== NCU03303 (TUG ubiquitin-like domain-containing protein) in Neurospora crassa ==

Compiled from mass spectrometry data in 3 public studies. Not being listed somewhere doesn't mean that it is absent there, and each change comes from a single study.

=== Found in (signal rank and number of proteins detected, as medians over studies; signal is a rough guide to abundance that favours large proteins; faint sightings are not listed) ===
  conidia: no. 970 of 3600 (1 study)
  mycelium: no. 1000 of 3600 (1 study)
  cultured cells: no. 1500 of 3200 (2 studies, 1400 to 1600)